## Proteome of cultured primary human dermal lymphatic endothelial cells (1 to 464 of 4641)

Primary lymphatic endothelial cells from human skin dermis were grown in culture, and total cell lysates were analysed by label-free mass spectrometry. This list pools lysates from all culture conditions in the study. The study's main interest was the G protein-coupled receptor CLR (calcitonin receptor-like receptor), which pairs with accessory proteins to form receptors for adrenomedullin and CGRP. This whole-cell proteome provides the cellular context for CLR, whose binding partners were identified separately by immunoprecipitation against a preimmune-serum control.

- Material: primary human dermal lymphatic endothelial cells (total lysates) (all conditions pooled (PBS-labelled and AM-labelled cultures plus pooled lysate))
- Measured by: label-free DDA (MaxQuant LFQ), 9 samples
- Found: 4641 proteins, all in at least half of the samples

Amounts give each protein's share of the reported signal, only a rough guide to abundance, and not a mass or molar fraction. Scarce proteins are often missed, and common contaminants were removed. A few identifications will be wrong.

1. ACTB/ACTG1, Actin, cytoplasmic 1; 6.4%
2. VIM, Vimentin; 5.8%
3. MYH9, Myosin-9; 2.4%
4. TUBA1B, Tubulin alpha-1B chain; 1.5%
5. EEF1A1/EEF1A1P5, Elongation factor 1-alpha 1; 1.1%
6. AHNAK, Neuroblast differentiation-associated protein AHNAK; 1.1%
7. GAPDH, Glyceraldehyde-3-phosphate dehydrogenase; 1.1%
8. ENO1, Alpha-enolase; 1.1%
9. TUBB4B, Tubulin beta-4B chain; 1%
10. HSP90AB1, Heat shock protein HSP 90-beta; 0.99%
11. FLNB, Filamin-B; 0.96%
12. FLNA, Filamin-A; 0.89%
13. HSPA5, Endoplasmic reticulum chaperone BiP; 0.85%
14. MSN, Moesin; 0.79%
15. HSPA8, Heat shock cognate 71 kDa protein; 0.79%
16. HSP90B1, Endoplasmin; 0.74%
17. PKM, Pyruvate kinase PKM; 0.71%
18. ANXA1, Annexin A1; 0.71%
19. ANXA2/ANXA2P2, Annexin A2; 0.64%
20. CALR, Calreticulin; 0.63%
21. H2BC14/H2BC15/H2BC9/…, Histone H2B type 1-M; 0.63%
22. TGM2, Protein-glutamine gamma-glutamyltransferase 2; 0.62%
23. EEF2, Elongation factor 2; 0.62%
24. ACTC1/ACTA2/ACTG2/…, Actin, alpha cardiac muscle 1; 0.59%
25. ACTN4, Alpha-actinin-4; 0.59%
26. PDIA3, Protein disulfide-isomerase A3; 0.58%
27. ANXA5, Annexin A5; 0.57%
28. LMNA, Prelamin-A/C; 0.56%
29. P4HB, Protein disulfide-isomerase; 0.55%
30. PPIA, Peptidyl-prolyl cis-trans isomerase A; 0.53%
31. H4C1, Histone H4; 0.53%
32. SPTAN1, Spectrin alpha chain, non-erythrocytic 1; 0.49%
33. PFN1, Profilin-1; 0.48%
34. ALDOA, Fructose-bisphosphate aldolase A; 0.46%
35. NPM1, Nucleophosmin; 0.44%
36. PLEC, Plectin; 0.44%
37. HSPB1, Heat shock protein beta-1; 0.44%
38. CFL1, Cofilin-1; 0.44%
39. YWHAE, 14-3-3 protein epsilon; 0.42%
40. TXNDC5, Thioredoxin domain-containing protein 5; 0.41%
41. HNRNPA2B1, Heterogeneous nuclear ribonucleoproteins A2/B1; 0.4%
42. SPTBN1, Spectrin beta chain, non-erythrocytic 1; 0.39%
43. TLN1, Talin-1; 0.38%
44. TPM3, Tropomyosin alpha-3 chain; 0.38%
45. VCP, Transitional endoplasmic reticulum ATPase; 0.38%
46. DYNC1H1, Cytoplasmic dynein 1 heavy chain 1; 0.37%
47. YWHAZ, 14-3-3 protein zeta/delta; 0.36%
48. ATP5F1B, ATP synthase F(1) complex subunit beta, mitochondrial; 0.35%
49. PRDX1, Peroxiredoxin-1; 0.34%
50. FLNC, Filamin-C; 0.33%
51. ACTN1, Alpha-actinin-1; 0.32%
52. HSPD1, 60 kDa heat shock protein, mitochondrial; 0.32%
53. TAGLN2, Transgelin-2; 0.32%
54. CLTC, Clathrin heavy chain 1; 0.31%
55. PLS3, Plastin-3; 0.31%
56. TUBB, Tubulin beta chain; 0.3%
57. TPI1, Triosephosphate isomerase; 0.3%
58. PGK1, Phosphoglycerate kinase 1; 0.29%
59. GSTP1, Glutathione S-transferase P; 0.28%
60. LDHA, L-lactate dehydrogenase A chain; 0.26%
61. PDIA4, Protein disulfide-isomerase A4; 0.26%
62. THBS1, Thrombospondin-1; 0.24%
63. IQGAP1, Ras GTPase-activating-like protein IQGAP1; 0.24%
64. VCL, Vinculin; 0.24%
65. CANX, Calnexin; 0.24%
66. HSP90AA1, Heat shock protein HSP 90-alpha; 0.24%
67. TUBB6, Tubulin beta-6 chain; 0.24%
68. SERPINH1, Serpin H1; 0.24%
69. NME2, Nucleoside diphosphate kinase B; 0.24%
70. CAV1, Caveolin-1; 0.24%
71. HNRNPK, Heterogeneous nuclear ribonucleoprotein K; 0.23%
72. NCL, Nucleolin; 0.23%
73. HNRNPA1/HNRNPA1L2/HNRNPA1L3, Heterogeneous nuclear ribonucleoprotein A1; 0.23%
74. TUBB2A/TUBB2B, Tubulin beta-2A chain; 0.22%
75. ALDH1A1, Aldehyde dehydrogenase 1A1; 0.22%
76. PDIA6, Protein disulfide-isomerase A6; 0.21%
77. HNRNPM, Heterogeneous nuclear ribonucleoprotein M; 0.21%
78. MYL12B/MYL12A, Myosin regulatory light chain 12B; 0.2%
79. FASN, Fatty acid synthase; 0.2%
80. CAVIN1, Caveolae-associated protein 1; 0.2%
81. ATP5F1A, ATP synthase F(1) complex subunit alpha, mitochondrial; 0.2%
82. EIF4A1, Eukaryotic initiation factor 4A-I; 0.2%
83. UBA1, Ubiquitin-like modifier-activating enzyme 1; 0.2%
84. S100A6, Protein S100-A6; 0.19%
85. TKT, Transketolase; 0.19%
86. PGAM1, Phosphoglycerate mutase 1; 0.19%
87. CAP1, Adenylyl cyclase-associated protein 1; 0.19%
88. EEF1G, Elongation factor 1-gamma; 0.19%
89. FSCN1, Fascin; 0.18%
90. SERPINE1, Plasminogen activator inhibitor 1; 0.18%
91. H2AX, Histone H2AX; 0.18%
92. HSPA9, Stress-70 protein, mitochondrial; 0.17%
93. PPIB, Peptidyl-prolyl cis-trans isomerase B; 0.17%
94. KRT7, Keratin, type II cytoskeletal 7; 0.17%
95. CKAP4, Cytoskeleton-associated protein 4; 0.17%
96. WARS1, Tryptophan--tRNA ligase, cytoplasmic; 0.16%
97. H3C15/H3-4/H3C1, Histone H3.2; 0.16%
98. MYOF, Myoferlin; 0.15%
99. WDR1, WD repeat-containing protein 1; 0.15%
100. CAVIN2, Caveolae-associated protein 2; 0.15%
101. MMRN1, Multimerin-1; 0.15%
102. GANAB, Neutral alpha-glucosidase AB; 0.15%
103. ACLY, ATP-citrate synthase; 0.15%
104. CCT8, T-complex protein 1 subunit theta; 0.15%
105. CALU, Calumenin; 0.14%
106. GDI2, Rab GDP dissociation inhibitor beta; 0.14%
107. CLIC1, Chloride intracellular channel protein 1; 0.14%
108. CCT3, T-complex protein 1 subunit gamma; 0.14%
109. YWHAB, 14-3-3 protein beta/alpha; 0.14%
110. LDHB, L-lactate dehydrogenase B chain; 0.14%
111. PNP, Purine nucleoside phosphorylase; 0.14%
112. HNRNPU, Heterogeneous nuclear ribonucleoprotein U; 0.14%
113. MAP4, Microtubule-associated protein 4; 0.14%
114. TPM4, Tropomyosin alpha-4 chain; 0.14%
115. CCT6A, T-complex protein 1 subunit zeta; 0.13%
116. NES, Nestin; 0.13%
117. SLC25A6, ADP/ATP translocase 3; 0.13%
118. DPYSL2, Dihydropyrimidinase-related protein 2; 0.13%
119. GPI, Glucose-6-phosphate isomerase; 0.13%
120. ZFR, Zinc finger RNA-binding protein; 0.12%
121. EIF5A/EIF5AL1, Eukaryotic translation initiation factor 5A-1; 0.12%
122. EHD2, EH domain-containing protein 2; 0.12%
123. RPS3A, Small ribosomal subunit protein eS1; 0.12%
124. PRKDC, DNA-dependent protein kinase catalytic subunit; 0.12%
125. LGALS1, Galectin-1; 0.12%
126. MDH2, Malate dehydrogenase, mitochondrial; 0.12%
127. SYNCRIP, Heterogeneous nuclear ribonucleoprotein Q; 0.12%
128. HYOU1, Hypoxia up-regulated protein 1; 0.12%
129. XRCC6, X-ray repair cross-complementing protein 6; 0.12%
130. MYO1C, Unconventional myosin-Ic; 0.12%
131. PRDX6, Peroxiredoxin-6; 0.12%
132. CCT2, T-complex protein 1 subunit beta; 0.11%
133. RPL4, Large ribosomal subunit protein uL4; 0.11%
134. RPS19, Small ribosomal subunit protein eS19; 0.11%
135. H1-4, Histone H1.4; 0.11%
136. UBC, Polyubiquitin-C; 0.11%
137. PFKP, ATP-dependent 6-phosphofructokinase, platelet type; 0.11%
138. RPN1, Dolichyl-diphosphooligosaccharide--protein glycosyltransferase subunit 1; 0.11%
139. RPS3, Small ribosomal subunit protein uS3; 0.11%
140. STIP1, Stress-induced-phosphoprotein 1; 0.11%
141. FABP4, Fatty acid-binding protein, adipocyte; 0.11%
142. MARCKS, Myristoylated alanine-rich C-kinase substrate; 0.11%
143. KRT18, Keratin, type I cytoskeletal 18; 0.11%
144. MVP, Major vault protein; 0.11%
145. MACF1, Microtubule actin crosslinking factor 1; 0.11%
146. MCAM, Cell surface glycoprotein MUC18; 0.1%
147. VWF, von Willebrand factor; 0.1%
148. MYH10, Myosin-10; 0.1%
149. ARHGDIA, Rho GDP-dissociation inhibitor 1; 0.1%
150. ITGB1, Integrin beta-1; 0.1%
151. MAP1B, Microtubule-associated protein 1B; 0.1%
152. CALD1, Caldesmon 1; 0.1%
153. SND1, Staphylococcal nuclease domain-containing protein 1; 0.1%
154. KPNB1, Importin subunit beta-1; 0.099%
155. ACTR3, Actin-related protein 3; 0.099%
156. H2AC14/H2AC12/H2AC6/…, Histone H2A type 1-J; 0.099%
157. SH3BGRL3, SH3 domain-binding glutamic acid-rich-like protein 3; 0.097%
158. EEF1B2, Elongation factor 1-beta; 0.097%
159. CYB5R3, NADH-cytochrome b5 reductase 3; 0.095%
160. HADHA, Trifunctional enzyme subunit alpha, mitochondrial; 0.095%
161. CCT4, T-complex protein 1 subunit delta; 0.095%
162. RRBP1, Ribosome-binding protein 1; 0.094%
163. NAMPT, Nicotinamide phosphoribosyltransferase; 0.093%
164. HSPA6/HSPA7, Heat shock 70 kDa protein 6; 0.092%
165. PDCD6IP, Programmed cell death 6-interacting protein; 0.091%
166. CLIC4, Chloride intracellular channel protein 4; 0.091%
167. RPL6, Large ribosomal subunit protein eL6; 0.09%
168. CCT5, T-complex protein 1 subunit epsilon; 0.09%
169. AKAP12, A-kinase anchor protein 12; 0.089%
170. RAN, GTP-binding nuclear protein Ran; 0.088%
171. HNRNPA3, Heterogeneous nuclear ribonucleoprotein A3; 0.088%
172. XRCC5, X-ray repair cross-complementing protein 5; 0.088%
173. RPLP0/RPLP0P6, Large ribosomal subunit protein uL10; 0.088%
174. RPL3, Large ribosomal subunit protein uL3; 0.087%
175. HNRNPD, Heterogeneous nuclear ribonucleoprotein D0; 0.087%
176. SFPQ, Splicing factor, proline- and glutamine-rich; 0.087%
177. RPS4X, Small ribosomal subunit protein eS4, X isoform; 0.087%
178. EHD4, EH domain-containing protein 4; 0.086%
179. BCAP31, B-cell receptor-associated protein 31; 0.086%
180. HSPG2, Basement membrane-specific heparan sulfate proteoglycan core protein; 0.085%
181. PRKCSH, Glucosidase 2 subunit beta; 0.085%
182. RPS2, Small ribosomal subunit protein uS5; 0.084%
183. TXNRD1, Thioredoxin reductase 1, cytoplasmic; 0.084%
184. CS, Citrate synthase, mitochondrial; 0.083%
185. RPS18, Small ribosomal subunit protein uS13; 0.083%
186. EIF4G1, Eukaryotic translation initiation factor 4 gamma 1; 0.082%
187. RPL5, Large ribosomal subunit protein uL18; 0.081%
188. RPS9, Small ribosomal subunit protein uS4; 0.081%
189. STMN1, Stathmin; 0.081%
190. HSPA4, Heat shock 70 kDa protein 4; 0.081%
191. NAP1L1, Nucleosome assembly protein 1-like 1; 0.081%
192. RPL10A, Large ribosomal subunit protein uL1; 0.08%
193. PECAM1, Platelet endothelial cell adhesion molecule; 0.08%
194. EEF1D, Elongation factor 1-delta; 0.08%
195. HSPE1, 10 kDa heat shock protein, mitochondrial; 0.079%
196. PTBP1, Polypyrimidine tract-binding protein 1; 0.079%
197. YWHAG, 14-3-3 protein gamma; 0.079%
198. GSTO1, Glutathione S-transferase omega-1; 0.079%
199. CTTN, Src substrate cortactin; 0.079%
200. SET, Protein SET; 0.078%
201. CTNNA1, Catenin alpha-1; 0.078%
202. PSMD2, 26S proteasome non-ATPase regulatory subunit 2; 0.078%
203. EIF3A, Eukaryotic translation initiation factor 3 subunit A; 0.077%
204. TCP1, T-complex protein 1 subunit alpha; 0.076%
205. ATP1A1, Sodium/potassium-transporting ATPase subunit alpha-1; 0.076%
206. RAB1B, Ras-related protein Rab-1B; 0.075%
207. PA2G4, Proliferation-associated protein 2G4; 0.075%
208. DDX3X, ATP-dependent RNA helicase DDX3X; 0.074%
209. EPRS1, Bifunctional glutamate/proline--tRNA ligase; 0.073%
210. TUFM, Elongation factor Tu, mitochondrial; 0.073%
211. ILF3, Interleukin enhancer-binding factor 3; 0.073%
212. LRPPRC, Leucine-rich PPR motif-containing protein, mitochondrial; 0.073%
213. TXN, Thioredoxin; 0.073%
214. FH, Fumarate hydratase, mitochondrial; 0.073%
215. RPL7, Large ribosomal subunit protein uL30; 0.072%
216. GSN, Gelsolin; 0.072%
217. RPS13, Small ribosomal subunit protein uS15; 0.072%
218. COPA, Coatomer subunit alpha; 0.072%
219. KTN1, Kinectin; 0.072%
220. HSPH1, Heat shock protein 105 kDa; 0.071%
221. PHB2, Prohibitin-2; 0.071%
222. PEBP1, Phosphatidylethanolamine-binding protein 1; 0.071%
223. HMGB1/HMGB1P1, High mobility group protein B1; 0.071%
224. PPP2R1A, Serine/threonine-protein phosphatase 2A 65 kDa regulatory subunit A alpha isoform; 0.071%
225. DHX9, ATP-dependent RNA helicase A; 0.071%
226. PDLIM1, PDZ and LIM domain protein 1; 0.07%
227. DYSF, Dysferlin; 0.069%
228. LASP1, LIM and SH3 domain protein 1; 0.069%
229. RPLP2, Large ribosomal subunit protein P2; 0.069%
230. HNRNPH1, Heterogeneous nuclear ribonucleoprotein H; 0.068%
231. RPN2, Dolichyl-diphosphooligosaccharide--protein glycosyltransferase subunit 2; 0.068%
232. VDAC1, Non-selective voltage-gated ion channel VDAC1; 0.068%
233. YWHAQ, 14-3-3 protein theta; 0.068%
234. TPT1, Translationally-controlled tumor protein; 0.068%
235. PABPC1, Polyadenylate-binding protein 1; 0.068%
236. LMNB1, Lamin-B1; 0.068%
237. CAPN2, Calpain-2 catalytic subunit; 0.067%
238. RPSA, Small ribosomal subunit protein uS2; 0.067%
239. RPS16, Small ribosomal subunit protein uS9; 0.066%
240. HDLBP, Vigilin; 0.066%
241. PCBP1, Poly(rC)-binding protein 1; 0.066%
242. RPL13, Large ribosomal subunit protein eL13; 0.066%
243. RACK1, Small ribosomal subunit protein RACK1; 0.066%
244. H1-5, Histone H1.5; 0.066%
245. TALDO1, Transaldolase; 0.066%
246. SLC25A3, Solute carrier family 25 member 3; 0.065%
247. C1QBP, Complement component 1 Q subcomponent-binding protein, mitochondrial; 0.065%
248. EZR, Ezrin; 0.065%
249. ESYT1, Extended synaptotagmin-1; 0.064%
250. RTN4, Reticulon-4; 0.064%
251. CAPZB, F-actin-capping protein subunit beta; 0.064%
252. CCT7, T-complex protein 1 subunit eta; 0.064%
253. PARK7, Parkinson disease protein 7; 0.064%
254. SERBP1, SERPINE1 mRNA-binding protein 1; 0.064%
255. KCTD12, BTB/POZ domain-containing protein KCTD12; 0.064%
256. CSE1L, Exportin-2; 0.064%
257. COTL1, Coactosin-like protein; 0.063%
258. GOT2, Aspartate aminotransferase, mitochondrial; 0.063%
259. COPB1, Coatomer subunit beta; 0.063%
260. ARHGDIB, Rho GDP-dissociation inhibitor 2; 0.063%
261. HADHB, Trifunctional enzyme subunit beta, mitochondrial; 0.063%
262. HNRNPC, Heterogeneous nuclear ribonucleoprotein C; 0.062%
263. RPL7A, Large ribosomal subunit protein eL8; 0.061%
264. HNRNPL, Heterogeneous nuclear ribonucleoprotein L; 0.061%
265. ARF4, ADP-ribosylation factor 4; 0.061%
266. CDC37, Hsp90 co-chaperone Cdc37; 0.061%
267. FN1, Fibronectin; 0.06%
268. RPS10/RPS10P5, Small ribosomal subunit protein eS10; 0.06%
269. RPS7, Small ribosomal subunit protein eS7; 0.06%
270. PGD, 6-phosphogluconate dehydrogenase, decarboxylating; 0.06%
271. EHD1, EH domain-containing protein 1; 0.059%
272. COX4I1, Cytochrome c oxidase subunit 4 isoform 1, mitochondrial; 0.059%
273. RPS14, Small ribosomal subunit protein uS11; 0.059%
274. RPL15, Large ribosomal subunit protein eL15; 0.059%
275. ZYX, Zyxin; 0.059%
276. HSPA1B/HSPA1A, Heat shock 70 kDa protein 1B; 0.058%
277. HLA-A, HLA class I histocompatibility antigen, A alpha chain; 0.058%
278. DBN1, Drebrin; 0.058%
279. NPEPPS, Puromycin-sensitive aminopeptidase; 0.057%
280. HK1, Hexokinase-1; 0.057%
281. ANPEP, Aminopeptidase N; 0.057%
282. RAB11B, Ras-related protein Rab-11B; 0.057%
283. DDX39B, Spliceosome RNA helicase DDX39B; 0.057%
284. PSMA7, Proteasome subunit alpha type-7; 0.056%
285. GCN1, Stalled ribosome sensor GCN1; 0.056%
286. EEA1, Early endosome antigen 1; 0.056%
287. TRIM28, Transcription intermediary factor 1-beta; 0.056%
288. YWHAH, 14-3-3 protein eta; 0.056%
289. FABP5, Fatty acid-binding protein 5; 0.056%
290. CSRP1, Cysteine and glycine-rich protein 1; 0.055%
291. VARS1, Valine--tRNA ligase; 0.055%
292. COPG1, Coatomer subunit gamma-1; 0.055%
293. RCN1, Reticulocalbin-1; 0.055%
294. GBE1, 1,4-alpha-glucan-branching enzyme; 0.055%
295. VAT1, Synaptic vesicle membrane protein VAT-1 homolog; 0.055%
296. CNDP2, Cytosolic non-specific dipeptidase; 0.055%
297. RPL8, Large ribosomal subunit protein uL2; 0.055%
298. UGGT1, UDP-glucose:glycoprotein glucosyltransferase 1; 0.054%
299. PSMA1, Proteasome subunit alpha type-1; 0.054%
300. RPL31, Large ribosomal subunit protein eL31; 0.054%
301. HMGA1, High mobility group protein HMG-I/HMG-Y; 0.054%
302. KIF5B, Kinesin-1 heavy chain; 0.054%
303. CORO1C, Coronin-1C; 0.053%
304. RPL23A, Large ribosomal subunit protein uL23; 0.053%
305. SEC31A, Protein transport protein Sec31A; 0.053%
306. RPS8, Small ribosomal subunit protein eS8; 0.053%
307. GARS1, Glycine--tRNA ligase; 0.053%
308. TPD52L2, Tumor protein D54; 0.053%
309. RPS11, Small ribosomal subunit protein uS17; 0.053%
310. SEPTIN7, Septin-7; 0.052%
311. RPS25, Small ribosomal subunit protein eS25; 0.052%
312. ALDH18A1, Delta-1-pyrroline-5-carboxylate synthase; 0.052%
313. RPS6, Small ribosomal subunit protein eS6; 0.052%
314. UTRN, Utrophin; 0.051%
315. PHB1, Prohibitin 1; 0.051%
316. PSMC2, 26S proteasome regulatory subunit 7; 0.051%
317. CAPZA1, F-actin-capping protein subunit alpha-1; 0.051%
318. LRRC59, Leucine-rich repeat-containing protein 59; 0.051%
319. DDX5, Probable ATP-dependent RNA helicase DDX5; 0.051%
320. RPL17, Large ribosomal subunit protein uL22; 0.05%
321. MYL6, Myosin light polypeptide 6; 0.05%
322. SARS1, Serine--tRNA ligase, cytoplasmic; 0.05%
323. SERPINB6, Serpin B6; 0.05%
324. CNN3, Calponin-3; 0.05%
325. NONO, Non-POU domain-containing octamer-binding protein; 0.049%
326. RPL24, Large ribosomal subunit protein eL24; 0.049%
327. CAND1, Cullin-associated NEDD8-dissociated protein 1; 0.049%
328. PRDX2, Peroxiredoxin-2; 0.049%
329. AARS1, Alanine--tRNA ligase, cytoplasmic; 0.048%
330. PLOD2, Procollagen-lysine,2-oxoglutarate 5-dioxygenase 2; 0.048%
331. IDH1, Isocitrate dehydrogenase [NADP] cytoplasmic; 0.048%
332. AP2B1, AP-2 complex subunit beta; 0.048%
333. HNRNPA0, Heterogeneous nuclear ribonucleoprotein A0; 0.048%
334. RPL12, Large ribosomal subunit protein uL11; 0.047%
335. PLIN3, Perilipin-3; 0.047%
336. ARF1/ARF3, ADP-ribosylation factor 1; 0.047%
337. MTHFD1, C-1-tetrahydrofolate synthase, cytoplasmic; 0.047%
338. G6PD, Glucose-6-phosphate 1-dehydrogenase; 0.047%
339. RPS23, Small ribosomal subunit protein uS12; 0.047%
340. IMMT, MICOS complex subunit MIC60; 0.047%
341. RPS26/RPS26P11, Small ribosomal subunit protein eS26; 0.046%
342. IMPDH2, Inosine-5'-monophosphate dehydrogenase 2; 0.046%
343. RPL27, Large ribosomal subunit protein eL27; 0.046%
344. MATR3, Matrin-3; 0.046%
345. GNAI2, Guanine nucleotide-binding protein G(i) subunit alpha-2; 0.045%
346. COPB2, Coatomer subunit beta'; 0.045%
347. ARCN1, Coatomer subunit delta; 0.045%
348. RAB7A, Ras-related protein Rab-7a; 0.045%
349. CYCS, Cytochrome c; 0.045%
350. RAP1B/RAP1BL, Ras-related protein Rap-1b; 0.045%
351. PSMD11, 26S proteasome non-ATPase regulatory subunit 11; 0.045%
352. ACTR2, Actin-related protein 2; 0.045%
353. YBX1, Y-box-binding protein 1; 0.045%
354. RPL26, Large ribosomal subunit protein uL24; 0.045%
355. VDAC2, Non-selective voltage-gated ion channel VDAC2; 0.044%
356. PSMD1, 26S proteasome non-ATPase regulatory subunit 1; 0.044%
357. TARS1, Threonine--tRNA ligase 1, cytoplasmic; 0.044%
358. RPS5, Small ribosomal subunit protein uS7; 0.044%
359. RPS28, Small ribosomal subunit protein eS28; 0.044%
360. UGDH, UDP-glucose 6-dehydrogenase; 0.044%
361. PRDX5, Peroxiredoxin-5, mitochondrial; 0.044%
362. RPL18, Large ribosomal subunit protein eL18; 0.044%
363. SORBS2, Sorbin and SH3 domain-containing protein 2; 0.044%
364. ARPC4, Actin-related protein 2/3 complex subunit 4; 0.044%
365. SEPTIN2, Septin-2; 0.044%
366. PSMC1, 26S proteasome regulatory subunit 4; 0.043%
367. PITRM1, Presequence protease, mitochondrial; 0.043%
368. ACADVL, Very long-chain specific acyl-CoA dehydrogenase, mitochondrial; 0.043%
369. EIF3B, Eukaryotic translation initiation factor 3 subunit B; 0.043%
370. DNAJB4, DnaJ homolog subfamily B member 4; 0.043%
371. PSMD13, 26S proteasome non-ATPase regulatory subunit 13; 0.043%
372. USP5, Ubiquitin carboxyl-terminal hydrolase 5; 0.043%
373. PSMD3, 26S proteasome non-ATPase regulatory subunit 3; 0.043%
374. FKBP1A, Peptidyl-prolyl cis-trans isomerase FKBP1A; 0.043%
375. IPO5, Importin-5; 0.043%
376. NIBAN2, Protein Niban 2; 0.043%
377. SOD1, Superoxide dismutase [Cu-Zn]; 0.042%
378. PALM2AKAP2, PALM2-AKAP2 fusion protein; 0.042%
379. AHCY, Adenosylhomocysteinase; 0.042%
380. ARPC3, Actin-related protein 2/3 complex subunit 3; 0.042%
381. ANXA3, Annexin A3; 0.042%
382. ARPC2, Actin-related protein 2/3 complex subunit 2; 0.042%
383. SHMT2, Serine hydroxymethyltransferase, mitochondrial; 0.042%
384. CTSB, Cathepsin B; 0.042%
385. CAD, Multifunctional protein CAD; 0.042%
386. MDH1, Malate dehydrogenase, cytoplasmic; 0.041%
387. PSMC4, 26S proteasome regulatory subunit 6B; 0.041%
388. EIF2S2, Eukaryotic translation initiation factor 2 subunit 2; 0.041%
389. DCTN1, Dynactin subunit 1; 0.041%
390. RPL35A, Large ribosomal subunit protein eL33; 0.041%
391. CCN1, CCN family member 1; 0.041%
392. FDPS, Farnesyl pyrophosphate synthase; 0.04%
393. PLOD1, Procollagen-lysine,2-oxoglutarate 5-dioxygenase 1; 0.04%
394. ATP5PB, ATP synthase peripheral stalk subunit b, mitochondrial; 0.04%
395. UBE2L3/UBE2L5, Ubiquitin-conjugating enzyme E2 L3; 0.039%
396. SERPINB9, Serpin B9; 0.039%
397. CTNND1, Catenin delta-1; 0.039%
398. CTSD, Cathepsin D; 0.039%
399. CAPN1, Calpain-1 catalytic subunit; 0.039%
400. LMNB2, Lamin-B2; 0.039%
401. IARS1, Isoleucine--tRNA ligase, cytoplasmic; 0.039%
402. SF3B1, Splicing factor 3B subunit 1; 0.039%
403. RUVBL1, RuvB-like 1; 0.039%
404. APEX1, DNA repair nuclease/redox regulator APEX1; 0.038%
405. RTCB, RNA-splicing ligase RtcB homolog; 0.038%
406. FUBP1, Far upstream element-binding protein 1; 0.038%
407. VPS35, Vacuolar protein sorting-associated protein 35; 0.038%
408. ALDOC, Fructose-bisphosphate aldolase C; 0.038%
409. DDX1, ATP-dependent RNA helicase DDX1; 0.038%
410. TPR, Nucleoprotein TPR; 0.038%
411. RPL10, Ribosomal protein L10; 0.038%
412. GLUD1, Glutamate dehydrogenase 1, mitochondrial; 0.038%
413. SSB, Lupus La protein; 0.038%
414. KARS1, Lysine--tRNA ligase; 0.038%
415. PTGES3, Prostaglandin E synthase 3; 0.038%
416. PXDN, Peroxidasin homolog; 0.038%
417. ACTR1A, Alpha-centractin; 0.037%
418. KHSRP, Far upstream element-binding protein 2; 0.037%
419. RARS1, Arginine--tRNA ligase, cytoplasmic; 0.037%
420. EIF3C/EIF3CL, Eukaryotic translation initiation factor 3 subunit C; 0.037%
421. ITGA5, Integrin alpha-5; 0.037%
422. OLA1, Obg-like ATPase 1; 0.037%
423. PPFIBP1, Liprin-beta-1; 0.037%
424. RPL11, Large ribosomal subunit protein uL5; 0.036%
425. RPL14, Large ribosomal subunit protein eL14; 0.036%
426. TPM2, Tropomyosin 2; 0.036%
427. CAST, Calpastatin; 0.036%
428. PRPF8, Pre-mRNA-processing-splicing factor 8; 0.036%
429. PSMA6, Proteasome subunit alpha type-6; 0.036%
430. PARP1, Poly [ADP-ribose] polymerase 1; 0.036%
431. SH3GL1, Endophilin-A2; 0.035%
432. EFHD2, EF-hand domain-containing protein D2; 0.035%
433. MYO6, Unconventional myosin-VI; 0.035%
434. RANBP1, Ran-specific GTPase-activating protein; 0.035%
435. LARS1, Leucine--tRNA ligase, cytoplasmic; 0.035%
436. HNRNPAB, Heterogeneous nuclear ribonucleoprotein A/B; 0.035%
437. HARS1, Histidine--tRNA ligase, cytoplasmic; 0.035%
438. HMGB2, High mobility group protein B2; 0.035%
439. SRP72, Signal recognition particle subunit SRP72; 0.035%
440. HUWE1, E3 ubiquitin-protein ligase HUWE1; 0.035%
441. UQCRC2, Cytochrome b-c1 complex subunit 2, mitochondrial; 0.035%
442. SUB1, Activated RNA polymerase II transcriptional coactivator p15; 0.035%
443. SEC22B, Vesicle-trafficking protein SEC22b; 0.035%
444. TMSB4X, Thymosin beta-4; 0.034%
445. DNM1L, Dynamin-1-like protein; 0.034%
446. S100A16, Protein S100-A16; 0.034%
447. LAP3, Cytosol aminopeptidase; 0.034%
448. DCTN2, Dynactin subunit 2; 0.034%
449. PPA1, Inorganic pyrophosphatase; 0.034%
450. USP14, Ubiquitin carboxyl-terminal hydrolase 14; 0.034%
451. RHOA/RHOC, Transforming protein RhoA; 0.034%
452. XPO1, Exportin-1; 0.034%
453. RBMX/RBMXL1, RNA-binding motif protein, X chromosome; 0.034%
454. CRIP2, Cysteine-rich protein 2; 0.034%
455. RPL27A, Large ribosomal subunit protein uL15; 0.034%
456. SWAP70, Switch-associated protein 70; 0.034%
457. PSMD7, 26S proteasome non-ATPase regulatory subunit 7; 0.034%
458. G3BP1, Ras GTPase-activating protein-binding protein 1; 0.033%
459. ATIC, Bifunctional purine biosynthesis protein ATIC; 0.033%
460. PDLIM5, PDZ and LIM domain protein 5; 0.033%
461. RPS20, Small ribosomal subunit protein uS10; 0.033%
462. RUVBL2, RuvB-like 2; 0.033%
463. YARS1, Tyrosine--tRNA ligase, cytoplasmic; 0.033%
464. SRSF2, Serine/arginine-rich splicing factor 2; 0.033%

Values are each protein's share of the total measured intensity, not absolute amounts. The most abundant proteins are cytoskeletal and housekeeping: actin, vimentin, non-muscle myosin-9, tubulins, filamins and glycolytic enzymes, as expected for cultured endothelial cells. Annexins A1, A2 and A5 and transglutaminase 2 also rank high, along with ER chaperones such as BiP, endoplasmin and calreticulin. The alpha-actin entry collects peptides shared among several actin isoforms, so it need not indicate muscle actin.